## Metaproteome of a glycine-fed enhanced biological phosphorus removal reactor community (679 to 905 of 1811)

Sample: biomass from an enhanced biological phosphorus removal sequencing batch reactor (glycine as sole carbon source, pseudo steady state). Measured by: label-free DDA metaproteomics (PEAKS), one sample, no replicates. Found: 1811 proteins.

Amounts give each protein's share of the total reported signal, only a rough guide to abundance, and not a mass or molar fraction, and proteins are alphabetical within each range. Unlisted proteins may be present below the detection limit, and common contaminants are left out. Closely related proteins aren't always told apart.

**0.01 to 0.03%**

| gene | protein |
| --- | --- |
| aak:AA2016_0563 | dihydroxy-acid dehydratase |
| aak:AA2016_4865 | 3-(methylthio)propanoyl-CoA dehydrogenase |
| aav:Aave_0626 | DNA-directed RNA polymerase subunit alpha |
| aav:Aave_1499 | acetyl-CoA synthetase |
| aav:Aave_2199 | citrate synthase |
| aav:Aave_3247 | 2-oxoglutarate dehydrogenase E2 component (dihydrolipoamide succinyltransferase) |
| abat:CFX1CAM_0686 | putative spermidine/putrescine transport system substrate-binding protein |
| adn:Alide_0807 |  |
| adn:Alide_1044 | triosephosphate isomerase (TIM) |
| adn:Alide_1850 | small subunit ribosomal protein S1 |
| adn:Alide_2891 | branched-chain amino acid transport system substrate-binding protein |
| adn:Alide_3435 | preprotein translocase subunit SecB |
| adn:Alide_3737 | cysteine synthase |
| alo:CRK60991 | peptide/nickel transport system substrate-binding protein |
| amij:EQM06_09955 | elongation factor Tu |
| amon:H9L24_01115 | 3-hydroxybutyrate dehydrogenase |
| amon:H9L24_12310 | cysteine synthase |
| amon:H9L24_19200 |  |
| amon:H9L24_19685 | glutamate synthase (NADPH) small chain |
| amon:H9L24_19895 | stringent starvation protein A |
| app:CAP2UW1_0771 | phosphoenolpyruvate carboxykinase (GTP) |
| app:CAP2UW1_1097 | glutamate dehydrogenase |
| app:CAP2UW1_2771 | large subunit ribosomal protein L28 |
| app:CAP2UW1_2904 | DNA gyrase subunit A |
| app:CAP2UW1_3481 | large subunit ribosomal protein L5 |
| app:CAP2UW1_3779 | NADH-quinone oxidoreductase subunit C |
| app:CAP2UW1_4185 | type IV pilus assembly protein PilQ |
| ars:ADJ73_12000 | alanine dehydrogenase |
| aus:IPK37_00770 | ribosome recycling factor |
| aus:IPK37_01225 | xanthine dehydrogenase small subunit |
| aus:IPK37_01465 | electron transfer flavoprotein beta subunit |
| aus:IPK37_01755 | F-type H+/Na+-transporting ATPase subunit alpha |
| aus:IPK37_01800 | L-lactate dehydrogenase complex protein LldF |
| aus:IPK37_01950 |  |
| aus:IPK37_02795 | glycerate 2-kinase |
| aus:IPK37_04470 |  |
| aus:IPK37_04950 | sulfite reductase (ferredoxin) |
| aus:IPK37_05115 |  |
| aus:IPK37_06540 | hydroxyacylglutathione hydrolase |
| aus:IPK37_06600 | thiaminase (transcriptional activator TenA) |
| aus:IPK37_08395 | multiple sugar transport system substrate-binding protein |
| aus:IPK37_08640 | hydroxylamine reductase |
| aus:IPK37_08840 |  |
| aus:IPK37_11115 | phosphate transport system substrate-binding protein |
| aus:IPK37_12950 | NADH-quinone oxidoreductase subunit F |
| aus:IPK37_13140 | H+-translocating NAD(P) transhydrogenase subunit beta |
| aus:IPK37_13145 | H+-translocating NAD(P) transhydrogenase subunit alpha |
| aus:IPK37_13260 | small subunit ribosomal protein S7 |
| aus:IPK37_13265 | elongation factor G |
| aus:IPK37_13300 | large subunit ribosomal protein L23 |
| aus:IPK37_13350 | large subunit ribosomal protein L5 |
| aus:IPK37_13635 | peptide/nickel transport system substrate-binding protein |
| aus:IPK37_13750 | NADH-dependent peroxiredoxin subunit C |
| aus:IPK37_13825 |  |
| aus:IPK37_13860 | malyl-CoA/(S)-citramalyl-CoA lyase |
| aus:IPK37_13865 | citrate lyase subunit beta / citryl-CoA lyase |
| aus:IPK37_14310 | beta-glucoside PTS system EIICBA component |
| aus:IPK37_14425 | 3-oxoacid CoA-transferase subunit B |
| aus:IPK37_15890 | HSP20 family protein |
| aus:IPK37_16165 |  |
| aus:IPK37_16975 | elongation factor G |
| aus:IPK37_17585 |  |
| aus:IPK37_18390 | pyruvate dehydrogenase E2 component (dihydrolipoamide acetyltransferase) |
| aus:IPK37_19350 | S-adenosylmethionine synthetase |
| aus:IPK37_19370 |  |
| aus:IPK37_19435 | glucose-6-phosphate isomerase |
| bei:GCM100_26820 | succinate dehydrogenase / fumarate reductase, iron-sulfur subunit |
| bfa:Bfae_22480 |  |
| bop:AXW83_00910 | superoxide dismutase, Fe-Mn family |
| bop:AXW83_07610 | glutamine synthetase |
| bop:AXW83_08955 |  |
| bop:AXW83_14550 | branched-chain amino acid transport system substrate-binding protein |
| bop:AXW83_19730 | cold shock protein |
| bop:AXW83_20620 | general L-amino acid transport system substrate-binding protein |
| bop:AXW83_21970 | branched-chain amino acid transport system substrate-binding protein |
| bsb:Bresu_1760 | iron complex outermembrane recepter protein |
| caul:KCG34_01985 |  |
| cbaf:JS518_04460 | polyribonucleotide nucleotidyltransferase |
| cbau:H1R16_10200 |  |
| ccas:EIB73_10570 |  |
| chz:CHSO_2261 |  |
| cnr:EB819_00040 | OmpA-OmpF porin, OOP family |
| codo:LAD35_11160 |  |
| crn:CAR_c15170 | sortase A |
| csh:Closa_1914 | ribose transport system substrate-binding protein |
| cst:CLOST_0732 |  |
| cthd:CDO33_05515 | pyruvate, orthophosphate dikinase |
| ctt:CtCNB1_1785 | enoyl-[acyl-carrier protein] reductase I |
| ctt:CtCNB1_1975 | 3-hydroxybutyrate dehydrogenase |
| ctt:CtCNB1_2133 | 2-oxoglutarate dehydrogenase E2 component (dihydrolipoamide succinyltransferase) |
| ctt:CtCNB1_2250 | dihydrolipoamide dehydrogenase |
| ctt:CtCNB1_2815 | isocitrate dehydrogenase |
| ctt:CtCNB1_3479 | branched-chain amino acid transport system substrate-binding protein |
| ctt:CtCNB1_4182 | glutamate/aspartate transport system substrate-binding protein |
| cwo:Cwoe_0649 | molecular chaperone DnaK |
| dac:Daci_2972 | enoyl-[acyl-carrier protein] reductase I |
| dar:Daro_0951 | NADH-quinone oxidoreductase subunit C |
| dco:SAMEA4475696_0655 | inorganic pyrophosphatase |
| dco:SAMEA4475696_0984 | starch synthase (maltosyl-transferring) |
| dco:SAMEA4475696_1318 |  |
| dco:SAMEA4475696_2162 | enolase |
| dco:SAMEA4475696_2213 | succinate dehydrogenase / fumarate reductase, flavoprotein subunit |
| deq:XM25_17015 | F-type H+/Na+-transporting ATPase subunit alpha |
| dni:HX89_03200 |  |
| dpy:BA022_03115 | 3-hydroxyacyl-CoA dehydrogenase |
| dpy:BA022_03480 | ketol-acid reductoisomerase |
| dpy:BA022_10130 |  |
| dpy:BA022_10325 | glutamate dehydrogenase (NADP+) |
| drc:G0Q07_19460 |  |
| drm:Dred_2849 |  |
| dsh:Dshi_2936 | F-type H+/Na+-transporting ATPase subunit alpha |
| dsu:Dsui_0362 | elongation factor G |
| dsu:Dsui_0519 | methylmalonyl-CoA mutase |
| dsu:Dsui_2299 | electron-transferring-flavoprotein dehydrogenase |
| dsu:Dsui_3295 | isocitrate dehydrogenase |
| dsu:Dsui_3479 | single-strand DNA-binding protein |
| dys:G7050_00890 | glyceraldehyde 3-phosphate dehydrogenase |
| dys:G7050_03375 | OmpA-OmpF porin, OOP family |
| dys:G7050_13970 | tricorn protease |
| elio:KO353_13115 | peptide/nickel transport system substrate-binding protein |
| faa:HMPREF0389_00602 | cold shock protein |
| fba:FIC_00024 | glutamate dehydrogenase (NADP+) |
| fba:FIC_02317 | starch-binding outer membrane protein, SusD/RagB family |
| fle:KI610_02075 | cation/acetate symporter |
| flm:MY04_3705 | large subunit ribosomal protein L3 |
| fln:FLA_0152 | large subunit ribosomal protein L15 |
| fls:GLV81_03025 |  |
| fls:GLV81_12110 |  |
| flt:Sv326_0965 |  |
| fma:FMG_1504 | L-serine dehydratase |
| fte:Fluta_3158 | malate dehydrogenase |
| hhy:Halhy_0846 |  |
| hhy:Halhy_1450 |  |
| hhy:Halhy_2641 |  |
| hhy:Halhy_4740 | elongation factor G |
| hhy:Halhy_5803 |  |
| ica:Intca_1984 | ubiquinol-cytochrome c reductase iron-sulfur subunit |
| ica:Intca_2013 | aminomethyltransferase |
| ica:Intca_2110 | glutamate transport system permease protein |
| ica:Intca_3430 | 3-hydroxybenzoate 6-monooxygenase |
| ica:Intca_3553 | long-chain acyl-CoA synthetase |
| jte:ASJ30_11775 | succinyl-CoA synthetase beta subunit |
| kai:K32_13380 | fructose transport system substrate-binding protein |
| kfl:Kfla_3081 | branched-chain amino acid transport system substrate-binding protein |
| kia:G8A07_02195 | aerobic carbon-monoxide dehydrogenase large subunit |
| lacy:A4V08_06775 |  |
| led:BBK82_34190 | multiple sugar transport system substrate-binding protein |
| lne:FZC33_31340 | elongation factor Tu |
| mag:amb2079 | DNA-binding protein HU-beta |
| mbas:ALGA_3315 |  |
| mela:C6568_15640 | TRAP-type transport system periplasmic protein |
| melm:C7H73_00495 | large subunit ribosomal protein L6 |
| mgg:MPLG2_1876 | succinate dehydrogenase / fumarate reductase, iron-sulfur subunit |
| miu:ABE85_15930 | glutamate N-acetyltransferase / amino-acid N-acetyltransferase |
| mms:mma_0039 | NADH-dependent peroxiredoxin subunit C |
| mph:MLP_30610 | N-acetylglucosamine transport system substrate-binding protein |
| muz:H4N58_04830 | N-acetylglutamate synthase |
| naci:NUH88_05050 |  |
| nia:A8C56_17745 |  |
| niv:JY500_03365 | large subunit ribosomal protein L23 |
| nso:NIASO_06155 |  |
| nso:NIASO_11585 | biopolymer transport protein ExbB |
| otd:J1M35_11390 | aerobic carbon-monoxide dehydrogenase large subunit |
| otk:C6570_00125 | uncharacterized protein |
| otk:C6570_07455 |  |
| otr:OTERR_09250 | flagellin |
| otr:OTERR_29390 | propionyl-CoA carboxylase alpha chain |
| paet:NCTC13378_01688 | phosphonate transport system substrate-binding protein |
| parh:I5S86_03670 | outer membrane protein |
| parh:I5S86_06800 | outer membrane lipoprotein SlyB |
| parh:I5S86_09555 | glycerol transport system substrate-binding protein |
| parh:I5S86_09800 | aconitate hydratase 2 / 2-methylisocitrate dehydratase |
| parh:I5S86_27570 |  |
| pcag:NCTC12856_01605 |  |
| pde:Pden_1551 | putative salt-induced outer membrane protein |
| pequ:O6R05_05835 |  |
| pet:PEIBARAKI_5090 |  |
| pft:JBW_02231 | general secretion pathway protein G |
| pgin:FRZ67_10745 |  |
| pgo:FSB84_28885 | fructose-bisphosphate aldolase, class II |
| phl:KKY_459 | chaperonin GroEL |
| pko:PKOR_00290 | TonB-dependent starch-binding outer membrane protein SusC |
| pmuc:ING2E5A_2358 | large subunit ribosomal protein L6 |
| pol:Bpro_0266 | glutaredoxin/glutathione-dependent peroxiredoxin |
| pol:Bpro_0501 | DNA-directed RNA polymerase subunit alpha |
| pol:Bpro_0889 | preprotein translocase subunit SecB |
| pol:Bpro_2623 | 2-oxoglutarate dehydrogenase E2 component (dihydrolipoamide succinyltransferase) |
| pol:Bpro_2669 | dihydrolipoamide dehydrogenase |
| pol:Bpro_3254 | NADH-quinone oxidoreductase subunit C |
| ppn:Palpr_0190 | glutamate dehydrogenase (NADP+) |
| ppn:Palpr_1922 | fructose-bisphosphate aldolase, class II |
| ppn:Palpr_2410 |  |
| ppn:Palpr_2611 | malate dehydrogenase |
| prom:QO263_05170 | 3-oxoacyl-[acyl-carrier protein] reductase |
| pseg:D3H65_00435 | OmpA-OmpF porin, OOP family |
| rain:Rai3103_16800 |  |
| rfl:Rmf_50700 |  |
| rgo:KYT97_26915 |  |
| rha:RHA1_ro02293 |  |
| rug:QC826_01540 | prepilin peptidase dependent protein D |
| saal:L336_0020 | DNA-directed RNA polymerase subunit beta' |
| saal:L336_0114 | aquaporin Z |
| saal:L336_0267 | general secretion pathway protein G |
| saal:L336_0409 |  |
| saal:L336_0630 | polyribonucleotide nucleotidyltransferase |
| saal:L336_0888 | mycoredoxin |
| saal:L336_0968 | transcription termination/antitermination protein NusG |
| sbe:RAAC3_TM7C01G0608 |  |
| sbe:RAAC3_TM7C01G0649 |  |
| seon:BWZ22_06595 | large subunit ribosomal protein L32 |
| serj:SGUI_2900 | small subunit ribosomal protein S10 |
| serw:FY030_08175 | 6-phosphogluconolactonase |
| serw:FY030_11960 | small subunit ribosomal protein S10 |
| simp:C6571_04990 |  |
| snn:EWH46_11365 | malate dehydrogenase |
| sox:TM7x_01645 | enolase |
| tbd:Tbd_2514 | penicillin-binding protein activator |
| teh:GKE56_00640 |  |
| tfl:RPIT_10830 | anaerobic dimethyl sulfoxide reductase subunit A |
| vap:Vapar_1432 | malate dehydrogenase |
| vap:Vapar_2930 | branched-chain amino acid transport system substrate-binding protein |
| vap:Vapar_4100 | preprotein translocase subunit SecB |
| vei:Veis_0535 |  |
| vei:Veis_0857 | branched-chain amino acid transport system substrate-binding protein |
| xce:Xcel_3051 |  |
| xyk:GT347_05045 |  |
| yti:FNA67_07630 | multiple sugar transport system substrate-binding protein |